**DTHD1 (Death domain-containing protein 1), Homo sapiens**

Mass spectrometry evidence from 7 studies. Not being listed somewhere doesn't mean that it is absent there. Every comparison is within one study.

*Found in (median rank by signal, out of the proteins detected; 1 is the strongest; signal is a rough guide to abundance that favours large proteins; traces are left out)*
• nasal epithelium ALI culture | rank 1800 of 4300 (1 study)
• nasal epithelium ALI culture (Homo sapiens with Severe acute respiratory syndrome coronavirus 2) | rank 2000 of 4300 (1 study)
• bronchial epithelial cells | rank 1900 of 3700 (1 study)
• blood | rank 2200 of 3400 (1 study)
• bronchoalveolar lavage fluid | rank 3000 of 4600 (1 study)
• A2780 cells | rank 4600 of 7300 (1 study)

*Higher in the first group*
• day 3 vs day 0 of neuronal induction, 2D culture — human ReNcell neural stem cells differentiated into neurons — 2.6× (n=2)
• day 8 vs day 0 of neuronal induction, 2D culture — human ReNcell neural stem cells differentiated into neurons — 6.1× (n=2)
• day 18 vs day 0 of neuronal induction, 2D culture — human ReNcell neural stem cells differentiated into neurons — 3.3× (n=2)
• day 3 vs day 0 of neuronal induction, 3D culture — human ReNcell neural stem cells differentiated into neurons — 7.3× (n=2); this study has 2 more such comparisons

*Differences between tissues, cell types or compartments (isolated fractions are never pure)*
• FOXJ1-positive vs FOXJ1-negative epithelium — laser-microdissected epithelial cells from human fallopian tube lesions and high-grade serous carcinoma — 2.9× higher (n=25)